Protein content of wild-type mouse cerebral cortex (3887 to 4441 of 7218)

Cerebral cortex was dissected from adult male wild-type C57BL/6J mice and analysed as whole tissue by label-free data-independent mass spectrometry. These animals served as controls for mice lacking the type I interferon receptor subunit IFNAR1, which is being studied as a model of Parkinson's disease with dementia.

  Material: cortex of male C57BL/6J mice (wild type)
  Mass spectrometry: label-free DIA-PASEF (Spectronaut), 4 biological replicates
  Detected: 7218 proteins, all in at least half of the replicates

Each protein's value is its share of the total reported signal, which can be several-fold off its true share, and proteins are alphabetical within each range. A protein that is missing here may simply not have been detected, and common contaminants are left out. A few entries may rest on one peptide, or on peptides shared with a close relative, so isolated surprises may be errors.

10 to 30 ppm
  0610012G03Rik RIKEN cDNA 0610012G03 gene
  2810408A11Rik Isoform of Q6NSU2, RIKEN cDNA 2810408A11 gene
  5730455P16Rik Protein Njmu-R1
  Aacs Acetoacetyl-CoA synthetase
  Abca7 ATP-binding cassette sub-family A member 7
  Abca9 ATP-binding cassette sub-family A member 9
  Abcd3 ATP-binding cassette sub-family D member 3
  Abi3 ABI gene family member 3
  Acbd5 Acyl-CoA-binding domain-containing protein 5
  Acbd6 Acyl-CoA-binding domain-containing protein 6
  Ace Angiotensin-converting enzyme
  Acox3 Peroxisomal acyl-coenzyme A oxidase 3
  Acsl5 Long-chain-fatty-acid--CoA ligase 5
  Adar Double-stranded RNA-specific adenosine deaminase
  Adcy2 Adenylate cyclase type 2
  Adcyap1 Pituitary adenylate cyclase-activating polypeptide
  Adcyap1r1 Pituitary adenylate cyclase-activating polypeptide type I receptor
  Adora1 Adenosine receptor A1
  Adpgk ADP-dependent glucokinase
  Adra2a Alpha-2A adrenergic receptor
  Agap1 Arf-GAP with GTPase, ANK repeat and PH domain-containing protein 1
  Agl Amylo-1,6-glucosidase, 4-alpha-glucanotransferase
  Alg10b Dol-P-Glc:Glc(2)Man(9)GlcNAc(2)-PP-Dol alpha-1,2-glucosyltransferase
  Alg9 Alpha-1,2-mannosyltransferase ALG9
  Amacr Alpha-methylacyl-CoA racemase
  Amer2 Isoform of Q8CCJ4, APC membrane recruitment protein 2
  Ank1 Ankyrin-1
  Ankhd1 Ankyrin repeat and KH domain-containing 1
  Ankrd29 Ankyrin repeat domain 29
  Anxa1 Annexin A1
  Aoc3 Amine oxidase [copper-containing] 3
  Ap1s1 AP-1 complex subunit sigma-1A
  Apba2 Amyloid-beta A4 precursor protein-binding family A member 2
  Apoa4 Apolipoprotein A-IV
  Arc Activity-regulated cytoskeleton-associated protein
  Arfgef1 Brefeldin A-inhibited guanine nucleotide-exchange protein 1
  Arfgef2 Brefeldin A-inhibited guanine nucleotide-exchange protein 2
  Arfip1 Arfaptin-1
  Arhgap23 Rho GTPase-activating protein 23
  Arhgdib Rho GDP-dissociation inhibitor 2
  Arhgef25 Rho guanine nucleotide exchange factor 25
  Arih1 E3 ubiquitin-protein ligase ARIH1
  Armcx3 Armadillo repeat-containing X-linked protein 3
  Atg2a Autophagy-related protein 2 homolog A
  Atp13a1 Endoplasmic reticulum transmembrane helix translocase
  Atp9a Probable phospholipid-transporting ATPase IIA
  Axin1 Axin-1
  Bacc1 BPTF-associated chromatin complex component 1
  Bag3 BAG family molecular chaperone regulator 3
  Bcl11a BCL11 transcription factor A
  Bet1 BET1 homolog
  Bltp3b Bridge-like lipid transfer protein family member 3B
  Bnip3 BCL2/adenovirus E1B 19 kDa protein-interacting protein 3
  Bnip3l BCL2/adenovirus E1B 19 kDa protein-interacting protein 3-like
  Bod1 Biorientation of chromosomes in cell division protein 1
  Borcs6 BLOC-1-related complex subunit 6
  Borcs7 BLOC-1-related complex subunit 7
  Btf3 Transcription factor BTF3
  Ca7 Carbonic anhydrase 7
  Cacna1c Isoform of Q01815, Voltage-dependent L-type calcium channel subunit alpha
  Cacna1i Voltage-dependent T-type calcium channel subunit alpha
  Cad Multifunctional protein CAD
  Camkmt Calmodulin-lysine N-methyltransferase
  Camsap3 Calmodulin-regulated spectrin-associated protein 3
  Cars2 Probable cysteine--tRNA ligase, mitochondrial
  Casd1 N-acetylneuraminate (7)9-O-acetyltransferase
  Cbx1 Chromobox protein homolog 1
  Ccar1 Cell division cycle and apoptosis regulator protein 1
  Ccdc28a Isoform of Q8CEI3, Coiled-coil domain-containing 28A
  Ccdc43 Coiled-coil domain-containing protein 43
  Ccdc51 Mitochondrial potassium channel
  Ccdc6 Coiled-coil domain-containing protein 6
  Ccdc9 Coiled-coil domain-containing protein 9
  Cckbr Gastrin/cholecystokinin type B receptor
  Cd151 CD151 antigen
  Cd44 CD44 antigen
  Cd63 CD63 antigen
  Cdc37l1 Hsp90 co-chaperone Cdc37-like 1
  Cdh11 Cadherin-11
  Cdh6 Cadherin-6
  Cdk17 Cyclin-dependent kinase 17
  Cdk5r2 Cyclin-dependent kinase 5 activator 2
  Cdk7 Cyclin-dependent kinase 7
  Cdkl5 Isoform of Q3UTQ8, Cyclin-dependent kinase-like 5
  Cdr2l Cerebellar degeneration-related protein 2-like
  Ces1c Carboxylesterase 1C
  Cfdp1 Craniofacial development protein 1
  Chd5 Chromodomain-helicase-DNA-binding protein 5
  Chmp2a Charged multivesicular body protein 2a
  Chtop Chromatin target of PRMT1 protein
  Ciao1 Probable cytosolic iron-sulfur protein assembly protein CIAO1
  Cic Protein capicua homolog
  Ckap4 Cytoskeleton-associated protein 4
  Cldn12 Claudin-12
  Clec2l C-type lectin domain family 2 member L
  Clip3 CAP-Gly domain-containing linker protein 3
  Clns1a Methylosome subunit pICln
  Clpx ATP-dependent clpX-like chaperone, mitochondrial
  Cnot10 CCR4-NOT transcription complex subunit 10
  Cnot7 CCR4-NOT transcription complex subunit 7
  Cnot9 CCR4-NOT transcription complex subunit 9
  Cnr1 Cannabinoid receptor 1
  Cntnap4 Contactin-associated protein-like 4
  Coa6 Cytochrome c oxidase assembly factor 6 homolog
  Coa7 Cytochrome c oxidase assembly factor 7
  Cog6 Isoform of Q8R3I3, Conserved oligomeric Golgi complex subunit 6
  Cog7 Conserved oligomeric Golgi complex subunit 7
  Colgalt1 Procollagen galactosyltransferase 1
  Commd10 COMM domain-containing protein 10
  Coq4 Ubiquinone biosynthesis protein COQ4 homolog, mitochondrial
  Coq7 NADPH-dependent 3-demethoxyubiquinone 3-hydroxylase, mitochondrial
  Cox4i2 Cytochrome c oxidase subunit 4 isoform 2, mitochondrial
  Cpne3 Copine-3
  Cpsf2 Cleavage and polyadenylation specificity factor subunit 2
  Cpt1c Palmitoyl thioesterase CPT1C
  Crhr1 Corticotropin-releasing factor receptor 1
  Crip1 Cysteine-rich protein 1
  Cryzl1 Quinone oxidoreductase-like protein 1
  Cspg4 Chondroitin sulfate proteoglycan 4
  Cstf1 Cleavage stimulation factor subunit 1
  Cstf2t Cleavage stimulation factor subunit 2 tau variant
  Ctc1 CST complex subunit CTC1
  Ctr9 RNA polymerase-associated protein CTR9 homolog
  Ctsl Procathepsin L
  Ctsz Cathepsin Z
  Cuedc1 CUE domain-containing protein 1
  Cul4b Cullin-4B
  Cxadr Coxsackievirus and adenovirus receptor homolog
  Cyp4x1 Cytochrome P450 4X1
  Daam2 Disheveled-associated activator of morphogenesis 2
  Ddx20 Probable ATP-dependent RNA helicase DDX20
  Ddx21 Nucleolar RNA helicase 2
  Dennd1a DENN domain-containing protein 1A
  Dennd4b DENN domain-containing protein 4B
  Dennd5a DENN domain-containing protein 5A
  Dgkd Diacylglycerol kinase delta
  Dhcr7 7-dehydrocholesterol reductase
  Dip2c Isoform of E9PWR4, Dip2c protein
  Dmac2l ATP synthase subunit s, mitochondrial
  Dnajc13 DnaJ heat shock protein family (Hsp40) member C13
  Dnajc19 Mitochondrial import inner membrane translocase subunit TIM14
  Dnajc2 DnaJ homolog subfamily C member 2
  Dnal1 Dynein axonemal light chain 1
  Dpf2 Zinc finger protein ubi-d4
  Dst Isoform of Q91ZU6, Dystonin
  Dus3l Isoform of Q91XI1, tRNA-dihydrouridine(47) synthase
  Ecsit Isoform of Q9QZH6, Evolutionarily conserved-signaling intermediate in Toll pathway, mitochondrial
  Edc3 Enhancer of mRNA-decapping protein 3
  Efna3 Ephrin-A3
  Efnb1 Ephrin-B1
  Egr3 Early growth response protein 3
  Eif4ebp2 Eukaryotic translation initiation factor 4E-binding protein 2
  Eif5b Eukaryotic translation initiation factor 5B
  Elp4 Elongator complex protein 4
  Elp5 Elongator complex protein 5
  Enpp4 Bis(5'-adenosyl)-triphosphatase enpp4
  Entpd1 Ectonucleoside triphosphate diphosphohydrolase 1
  Eps8l2 Epidermal growth factor receptor kinase substrate 8-like protein 2
  Ercc2 General transcription and DNA repair factor IIH helicase subunit XPD
  Erlin1 Erlin-1
  Exoc6 Isoform of Q8R313, Exocyst complex component
  Exosc9 Exosome complex component RRP45
  Fam171b Protein FAM171B
  Fam177a1 Protein FAM177A1
  Fam217b Family with sequence similarity 217, member B
  Fam234b Protein FAM234B
  Fam98c Family with sequence similarity 98, member C
  Fbxo22 F-box only protein 22
  Fhit Bis(5'-adenosyl)-triphosphatase
  Fibp Acidic fibroblast growth factor intracellular-binding protein
  Foxj3 Forkhead box protein J3
  Frs3 Fibroblast growth factor receptor substrate 3
  Fxr1 RNA-binding protein FXR1
  Fzd2 Frizzled-2
  G6pc3 Glucose-6-phosphatase 3
  Gabarap Gamma-aminobutyric acid receptor-associated protein
  Gabpa GA-binding protein alpha chain
  Gabra4 Gamma-aminobutyric acid receptor subunit alpha-4
  Gadd45gip1 Large ribosomal subunit protein mL64
  Galc Galactocerebrosidase
  Gale UDP-glucose 4-epimerase
  Galk2 N-acetylgalactosamine kinase
  Gapvd1 GTPase-activating protein and VPS9 domain-containing protein 1
  Gart Trifunctional purine biosynthetic protein adenosine-3
  Gatb Glutamyl-tRNA(Gln) amidotransferase subunit B, mitochondrial
  Gbf1 Golgi-specific brefeldin A-resistance guanine nucleotide exchange factor 1
  Gfer FAD-linked sulfhydryl oxidase ALR
  Gfpt1 Glutamine--fructose-6-phosphate aminotransferase [isomerizing] 1
  Gfra1 GDNF family receptor alpha-1
  Ggt1 Glutathione hydrolase 1 proenzyme
  Gigyf1 GRB10-interacting GYF protein 1
  Glcci1 Glucocorticoid-induced transcript 1 protein
  Gls2 Glutaminase liver isoform, mitochondrial
  Gm10073 Predicted pseudogene 10073
  Gm17949 Predicted gene, 17949
  Gm20521 Predicted gene 20521
  Gm2a Ganglioside GM2 activator
  Gmppa Mannose-1-phosphate guanylyltransferase regulatory subunit alpha
  Gng11 Guanine nucleotide-binding protein G(I)/G(S)/G(O) subunit gamma-11
  GOLGA7B Golgin subfamily A member 7B
  Gpr162 Probable G-protein coupled receptor 162
  Gprasp1 G-protein coupled receptor-associated sorting protein 1
  Gprc5b G-protein coupled receptor family C group 5 member B
  Gpt2 Alanine aminotransferase 2
  Grb14 Growth factor receptor-bound protein 14
  Grid1 Glutamate receptor ionotropic, delta-1
  Grk6 G protein-coupled receptor kinase 6
  Grm4 Metabotropic glutamate receptor 4
  Gsdme Gasdermin-E
  Gtf3c4 General transcription factor 3C polypeptide 4
  Gtf3c5 General transcription factor 3C polypeptide 5
  Hacd2 Very-long-chain (3R)-3-hydroxyacyl-CoA dehydratase 2
  Hdac2 Histone deacetylase 2
  Hdac6 Protein deacetylase HDAC6
  Hip1 Huntingtin-interacting protein 1
  Hm13 Signal peptide peptidase
  Homer2 Homer protein homolog 2
  Hscb Isoform of Q8K3A0, Iron-sulfur cluster co-chaperone protein HscB, mitochondrial
  Hsd17b7 3-keto-steroid reductase/17-beta-hydroxysteroid dehydrogenase 7
  Hspa1a Heat shock 70 kDa protein 1A
  Iba57 Iron-sulfur cluster assembly factor IBA57, mitochondrial
  Ier3ip1 Immediate early response 3-interacting protein 1
  Igsf3 Immunoglobulin superfamily member 3
  Impdh2 Inosine-5'-monophosphate dehydrogenase 2
  Iqgap1 Ras GTPase-activating-like protein IQGAP1
  Isg15 Ubiquitin-like protein ISG15
  Islr2 Immunoglobulin superfamily containing leucine-rich repeat protein 2
  Itm2b Integral membrane protein 2B
  Jph3 Junctophilin-3
  Jpt2 Jupiter microtubule associated homolog 2
  Kcna6 Potassium voltage-gated channel subfamily A member 6
  Kcnc1 Voltage-gated potassium channel KCNC1
  Kcnc2 Voltage-gated potassium channel KCNC2
  Kcnc3 Voltage-gated potassium channel KCNC3
  Kcnip2 A-type potassium channel modulatory protein KCNIP2
  Kcnip3 Calsenilin
  Kcnj10 ATP-sensitive inward rectifier potassium channel 10
  Kcnj6 Isoform of P48542, G protein-activated inward rectifier potassium channel 2
  Kctd5 BTB/POZ domain-containing protein KCTD5
  Kif13a Isoform of Q9EQW7, Kinesin-like protein KIF13A
  Kifap3 Kinesin-associated protein 3
  Klhl22 Kelch-like protein 22
  Ksr1 Kinase suppressor of Ras 1
  Lama1 Laminin subunit alpha-1
  Larp4b La-related protein 4B
  Lbhd2 LBH domain-containing 2
  Lman1 Protein ERGIC-53
  Lmbrd2 G-protein coupled receptor-associated protein LMBRD2
  Lpcat3 Lysophospholipid acyltransferase 5
  Lpin2 Phosphatidate phosphatase LPIN2
  Lrfn2 Leucine-rich repeat and fibronectin type-III domain-containing protein 2
  Lrfn3 Leucine-rich repeat and fibronectin type-III domain-containing protein 3
  Lrrc40 Leucine-rich repeat-containing protein 40
  Lrrfip1 Isoform of Q3UZ39, Leucine-rich repeat flightless-interacting protein 1
  Lrrfip2 Isoform of Q91WK0, Leucine-rich repeat flightless-interacting protein 2
  Lyn Tyrosine-protein kinase Lyn
  Maged1 Melanoma-associated antigen D1
  Map2k7 Dual specificity mitogen-activated protein kinase kinase 7
  Map3k5 Mitogen-activated protein kinase kinase kinase 5
  Map4k3 Mitogen-activated protein kinase kinase kinase kinase 3
  Map9 Microtubule-associated protein 9
  Mapkapk2 MAP kinase-activated protein kinase 2
  Mcam Cell surface glycoprotein MUC18
  Mcat Malonyl-CoA-acyl carrier protein transacylase, mitochondrial
  Mef2c Myocyte-specific enhancer factor 2C
  Mertk Tyrosine-protein kinase Mer
  Mfap1a/Mfap1b Microfibrillar-associated protein 1A
  Mfsd4a Major facilitator superfamily domain-containing protein 4A
  Mfsd6 Isoform of Q8CBH5, Major facilitator superfamily domain-containing protein 6
  Mgst1 Microsomal glutathione S-transferase 1
  Mia3 Transport and Golgi organization protein 1 homolog
  Mib2 E3 ubiquitin-protein ligase MIB2
  Mical1 [F-actin]-monooxygenase MICAL1
  Micos13 MICOS complex subunit MIC13
  Micu3 Calcium uptake protein 3, mitochondrial
  Miga1 Mitoguardin 1
  Mindy2 Ubiquitin carboxyl-terminal hydrolase MINDY-2
  Mocs3 Adenylyltransferase and sulfurtransferase MOCS3
  Mri1 Methylthioribose-1-phosphate isomerase
  Mrpl16 Large ribosomal subunit protein uL16m
  Mrpl23 Large ribosomal subunit protein uL23m
  Mrpl24 Large ribosomal subunit protein uL24m
  Mrpl28 Large ribosomal subunit protein bL28m
  Mrpl38 Large ribosomal subunit protein mL38
  Mrpl48 Isoform of Q8JZS9, 39S ribosomal protein L48, mitochondrial
  Mrpl57 Large ribosomal subunit protein mL63
  Mrps12 Small ribosomal subunit protein uS12m
  Mrps18b Small ribosomal subunit protein mS40
  Mrps2 Small ribosomal subunit protein uS2m
  Mrps24 Small ribosomal subunit protein uS3m
  Mrps9 Small ribosomal subunit protein uS9m
  Msrb2 Methionine-R-sulfoxide reductase B2, mitochondrial
  Mtrf1l Peptide chain release factor 1-like, mitochondrial
  Mtss2 Protein MTSS 2
  Mug1 Murinoglobulin-1
  Mvb12b Multivesicular body subunit 12B
  Naa20 N-alpha-acetyltransferase 20
  Naa38 N-alpha-acetyltransferase 38, NatC auxiliary subunit
  Nacc2 Nucleus accumbens-associated protein 2
  Naprt Nicotinate phosphoribosyltransferase
  Nat14 Probable N-acetyltransferase 14
  Nat8l N-acetylaspartate synthetase
  Ncbp2 Nuclear cap-binding protein subunit 2
  Nde1 Nuclear distribution protein nudE homolog 1
  Ndn Necdin
  Nenf Neudesin
  Neto1 Neuropilin and tolloid-like protein 1
  Neu4 Sialidase-4
  Nfia Nuclear factor 1 A-type
  Niban2 Protein Niban 2
  Nme3 Nucleoside diphosphate kinase 3
  Nop2 Isoform of Q922K7, Probable 28S rRNA (cytosine-C(5))-methyltransferase
  Npc1 NPC intracellular cholesterol transporter 1
  Nrbp1 Nuclear receptor-binding protein
  Nsdhl Sterol-4-alpha-carboxylate 3-dehydrogenase, decarboxylating
  Ntpcr Cancer-related nucleoside-triphosphatase homolog
  Nts Neurotensin/neuromedin N
  Nudt17 m7GpppN-mRNA hydrolase NUDT17
  Nup107 Nuclear pore complex protein Nup107
  Nup133 Nuclear pore complex protein Nup133
  Nup35 Nucleoporin NUP35
  Nup43 Nucleoporin Nup43
  Nup58 Nucleoporin p58/p45
  Nvl Nuclear valosin-containing protein-like
  Nxf1 Nuclear RNA export factor 1
  Nyap1 Neuronal tyrosine-phosphorylated phosphoinositide-3-kinase adapter 1
  Odr4 Protein odr-4 homolog
  Osbpl6 Isoform of Q8BXR9, Oxysterol-binding protein
  Otud6b Deubiquitinase OTUD6B
  P33monox Putative monooxygenase p33MONOX
  Palm3 Paralemmin-3
  Pam Peptidyl-glycine alpha-amidating monooxygenase
  Parg Isoform of O88622, Poly (ADP-ribose) glycohydrolase, isoform CRA_c
  Pbx1 Pre-B-cell leukemia transcription factor 1
  Pcdh10 Isoform of E9PXQ7, Protocadherin 10
  Pde12 2',5'-phosphodiesterase 12
  Pde4d Isoform of Q01063, Phosphodiesterase
  Pde7b Isoform of Q9QXQ1, Phosphodiesterase
  Pdlim1 PDZ and LIM domain protein 1
  Pdp1 [Pyruvate dehydrogenase [acetyl-transferring]]-phosphatase 1, mitochondrial
  Pdxdc1 Pyridoxal-dependent decarboxylase domain-containing protein 1
  Pelp1 Proline-, glutamic acid- and leucine-rich protein 1
  Pex14 Peroxisomal membrane protein PEX14
  Pfdn2 Prefoldin subunit 2
  Pfkfb2 Isoform of P70265, 6-phosphofructo-2-kinase/fructose-2,6-bisphosphatase 2
  Pgam5 Serine/threonine-protein phosphatase PGAM5, mitochondrial
  Pgpep1 Pyroglutamyl-peptidase 1
  Phactr3 Phosphatase and actin regulator 3
  Pja2 E3 ubiquitin-protein ligase Praja-2
  Pla2g6 85/88 kDa calcium-independent phospholipase A2
  Plcb3 1-phosphatidylinositol 4,5-bisphosphate phosphodiesterase beta-3
  Plin3 Perilipin-3
  Plpp6 Polyisoprenoid diphosphate/phosphate phosphohydrolase PLPP6
  Plscr3 Phospholipid scramblase 3
  Plxna3 Plexin-A3
  Pm20d1 N-fatty-acyl-amino acid synthase/hydrolase PM20D1
  Pmch Pro-MCH
  Pnpt1 Polyribonucleotide nucleotidyltransferase 1, mitochondrial
  Podxl2 Podocalyxin-like protein 2
  Poglut1 Protein O-glucosyltransferase 1
  Polb DNA polymerase beta
  Polr2e DNA-directed RNA polymerases I, II, and III subunit RPABC1
  Polr2h DNA-directed RNA polymerases I, II, and III subunit RPABC3
  Porcn Protein-serine O-palmitoleoyltransferase porcupine
  Ppat Amidophosphoribosyltransferase
  Ppig Peptidyl-prolyl cis-trans isomerase G
  Ppm1l Protein phosphatase 1L
  Ppp1r13b Apoptosis-stimulating of p53 protein 1
  Ppp1r16b Protein phosphatase 1 regulatory inhibitor subunit 16B
  Ppp1r21 Protein phosphatase 1 regulatory subunit 21
  Ppp1r8 Nuclear inhibitor of protein phosphatase 1
  Ppp2r2c Serine/threonine-protein phosphatase 2A 55 kDa regulatory subunit B gamma isoform
  Ppp4r3a Serine/threonine-protein phosphatase 4 regulatory subunit 3A
  Ppp4r4 Serine/threonine-protein phosphatase 4 regulatory subunit 4
  Ppt2 Lysosomal thioesterase PPT2
  Prcp Lysosomal Pro-X carboxypeptidase
  Prkab2 5'-AMP-activated protein kinase subunit beta-2
  Prmt7 Protein arginine N-methyltransferase 7
  Prrc1 Protein PRRC1
  Psmd14 26S proteasome non-ATPase regulatory subunit 14
  Psme3 Proteasome activator complex subunit 3
  Ptdss2 Phosphatidylserine synthase 2
  Ptp4a3 Protein tyrosine phosphatase type IVA 3
  Ptprn Receptor-type tyrosine-protein phosphatase-like N
  Ptprt Receptor-type tyrosine-protein phosphatase T
  Pum1 Pumilio homolog 1
  Q32M26 Uncharacterized protein C11orf87 homolog
  Q9CPS8 Small membrane A-kinase anchor protein
  Q9CRC3 UPF0235 protein C15orf40 homolog
  Qki KH domain-containing RNA-binding protein QKI
  Qtrt2 Queuine tRNA-ribosyltransferase accessory subunit 2
  Rab8a Ras-related protein Rab-8A
  Rabggtb Geranylgeranyl transferase type-2 subunit beta
  Ralyl RNA-binding Raly-like protein
  Ranbp2 E3 SUMO-protein ligase RanBP2
  Rars2 Probable arginine--tRNA ligase, mitochondrial
  Rasgrp1 RAS guanyl-releasing protein 1
  Rbm17 Splicing factor 45
  Rcan3 Calcipressin-3
  Rcc1 Regulator of chromosome condensation
  Rela Transcription factor p65
  Rgl1 Ral guanine nucleotide dissociation stimulator-like 1
  Rgs12 Regulator of G-protein signaling 12
  Rgs8 Regulator of G-protein signaling 8
  Rmc1 Regulator of MON1-CCZ1 complex
  Rmnd1 Required for meiotic nuclear division protein 1 homolog
  Rmnd5a E3 ubiquitin-protein ligase RMND5A
  Rnf11 RING finger protein 11
  Rnf141 RING finger protein 141
  Rnf34 E3 ubiquitin-protein ligase RNF34
  Rnf7 RING-box protein 2
  Rras2 Ras-related protein R-Ras2
  Rrp1 Ribosomal RNA processing protein 1 homolog A
  Rsf1 Remodeling and spacing factor 1
  Rsph4a Radial spoke head protein 4 homolog A
  Rtn4rl1 Reticulon-4 receptor-like 1
  Sacs Sacsin
  Sbds Ribosome maturation protein SBDS
  Sbno1 Isoform of Q689Z5, Protein strawberry notch homolog 1
  Scaf4 SR-related and CTD-associated factor 4
  Scaper Isoform of F8VQ70, S phase cyclin A-associated protein in the ER
  Scyl2 SCY1-like protein 2
  Sdc2 Syndecan-2
  Sdf2l1 Stromal cell-derived factor 2-like protein 1
  Sema4b Semaphorin-4B
  Sephs1 Selenide, water dikinase 1
  Sephs2 Selenide, water dikinase 2
  Serpinb9 Leukocyte elastase inhibitor
  Setd7 Histone-lysine N-methyltransferase SETD7
  Sf3b6 Splicing factor 3B subunit 6
  Sgsm1 Isoform of Q8BPQ7, Small G protein signaling modulator 1
  Sh2b1 SH2B adapter protein 1
  Shd SH2 domain-containing adapter protein D
  Shoc2 Leucine-rich repeat protein SHOC-2
  Sin3a Paired amphipathic helix protein Sin3a
  Skic2 Superkiller complex protein 2
  Slc12a9 Solute carrier family 12 member 9
  Slc13a5 Na(+)/citrate cotransporter
  Slc18a3 Vesicular acetylcholine transporter
  Slc25a10 Mitochondrial dicarboxylate carrier
  Slc25a15 Mitochondrial ornithine transporter 1
  Slc25a17 Peroxisomal membrane protein PMP34
  Slc25a40 Mitochondrial glutathione transporter SLC25A40
  Slc35e3 Solute carrier family 35 member E3
  Slc38a1 Sodium-coupled neutral amino acid symporter 1
  Slc39a3 Zinc transporter ZIP3
  Slc39a6 Zinc transporter ZIP6
  Slc43a2 Large neutral amino acids transporter small subunit 4
  Slc4a1 Band 3 anion transport protein
  Slc6a4 Sodium-dependent serotonin transporter
  Slc9a3r2 Isoform of Q9JHL1, Na(+)/H(+) exchange regulatory cofactor NHE-RF
  Slitrk5 SLIT and NTRK-like protein 5
  Smarca1 SWI/SNF-related matrix-associated actin-dependent regulator of chromatin subfamily A member 1
  Smarca2 SWI/SNF-related matrix-associated actin-dependent regulator of chromatin subfamily A member 2
  Smc1a Structural maintenance of chromosomes protein 1A
  Smcr8 Guanine nucleotide exchange protein SMCR8
  Smyd5 Protein-lysine N-trimethyltransferase SMYD5
  Snrpf Small nuclear ribonucleoprotein F
  Snw1 SNW domain-containing protein 1
  Snx18 Isoform of Q91ZR2, Sorting nexin
  Snx30 Sorting nexin-30
  Snx32 Sorting nexin-32
  Sorcs3 VPS10 domain-containing receptor SorCS3
  Sos1 Son of sevenless homolog 1
  Spag7 Sperm-associated antigen 7
  Spart Spartin
  Specc1 Cytospin-B
  Spon1 Spondin-1
  Spred2 Sprouty-related, EVH1 domain-containing protein 2
  Srp68 Signal recognition particle subunit SRP68
  Srpra Signal recognition particle receptor subunit alpha
  Ssbp2 Single-stranded DNA-binding protein 2
  Ssr3 Translocon-associated protein subunit gamma
  Stard3nl STARD3 N-terminal-like protein
  Stim2 Stromal interaction molecule 2
  Stmn2 Stathmin-2
  Sumo1 Small ubiquitin-related modifier 1
  Supt16h FACT complex subunit SPT16
  Swap70 Switch-associated protein 70
  Swi5 DNA repair protein SWI5 homolog
  Syvn1 E3 ubiquitin-protein ligase synoviolin
  Tafa2 Chemokine-like protein TAFA-2
  Tbc1d7 TBC1 domain family member 7
  Tbck TBC domain-containing protein kinase-like protein
  Tbl1x F-box-like/WD repeat-containing protein TBL1X
  Tbr1 T-box brain protein 1
  Tex264 Testis-expressed protein 264 homolog
  Thumpd3 tRNA (guanine(6)-N(2))-methyltransferase THUMP3
  Tia1 Cytotoxic granule associated RNA binding protein TIA1
  Tigar Fructose-2,6-bisphosphatase TIGAR
  Timm23 Mitochondrial import inner membrane translocase subunit Tim23
  Tle5 TLE family member 5
  Tmeff1 Tomoregulin-1
  Tmem175 Endosomal/lysosomal proton channel TMEM175
  Tmem240 Transmembrane protein 240
  Tmem263 Transmembrane protein 263
  Tmem63c Osmosensitive cation channel TMEM63C
  Tmem94 Transmembrane protein 94
  Tnc Tenascin
  Tor1a Torsin-1A
  Trappc9 Trafficking protein particle complex subunit 9
  Tsc1 Hamartin
  Tsc2 Isoform of Q61037, Tuberin
  Tspan14 Tetraspanin-14
  Ttc9 Tetratricopeptide repeat protein 9A
  Ttc9c Tetratricopeptide repeat protein 9C
  Tubgcp2 Gamma-tubulin complex component 2
  Tubgcp3 Gamma-tubulin complex component 3
  Txndc9 Thioredoxin domain-containing protein 9
  Txnl4a Thioredoxin-like protein 4A
  Ube2d1 Ubiquitin-conjugating enzyme E2 D1
  Ube2r2 Ubiquitin-conjugating enzyme E2 R2
  Ublcp1 Ubiquitin-like domain-containing CTD phosphatase 1
  Ubp1 Upstream-binding protein 1
  Ubqln4 Ubiquilin-4
  Ubr1 E3 ubiquitin-protein ligase UBR1
  Ubxn2b UBX domain-containing protein 2B
  Uckl1 Uridine-cytidine kinase-like 1
  Ufl1 E3 UFM1-protein ligase 1
  Ufsp1 Ufm1-specific protease 1
  Ufsp2 Ufm1-specific protease 2
  Ulk2 Serine/threonine-protein kinase ULK2
  Unc5c Netrin receptor UNC5C
  Usp24 Ubiquitin carboxyl-terminal hydrolase 24
  Usp32 Ubiquitin carboxyl-terminal hydrolase 32
  Usp35 Ubiquitin-specific peptidase 35
  Vamp5 Vesicle-associated membrane protein 5
  Vamp7 Vesicle-associated membrane protein 7
  Vasp Vasodilator-stimulated phosphoprotein
  Vldlr Very low-density lipoprotein receptor
  Vps11 Vacuolar protein sorting-associated protein 11 homolog
  Vps13a Intermembrane lipid transfer protein VPS13A
  Vps25 Vacuolar protein-sorting-associated protein 25
  Vps39 Vam6/Vps39-like protein
  Vps41 Vacuolar protein sorting-associated protein 41 homolog
  Vps9d1 VPS9 domain-containing protein 1
  Wars2 Tryptophan--tRNA ligase, mitochondrial
  Wdr19 WD repeat-containing protein 19
  Wdr45b WD repeat domain phosphoinositide-interacting protein 3
  Wdr91 WD repeat-containing protein 91
  Wrnip1 ATPase WRNIP1
  Wwc1 Protein KIBRA
  Wwox WW domain-containing oxidoreductase
  Yif1b Protein YIF1B
  Ythdc2 3'-5' RNA helicase YTHDC2
  Zbtb7a Zinc finger and BTB domain-containing protein 7A
  Zbtb9 Zinc finger and BTB domain-containing protein 9
  Zdhhc17 Palmitoyltransferase ZDHHC17
  Zdhhc5 Palmitoyltransferase ZDHHC5
  Zfand1 AN1-type zinc finger protein 1
  Zfand6 AN1-type zinc finger protein 6
  Zfpl1 Zinc finger protein-like 1
  Zfr2 Zinc finger RNA-binding protein 2
  Zmiz2 Zinc finger MIZ domain-containing protein 2
  Zmpste24 CAAX prenyl protease 1 homolog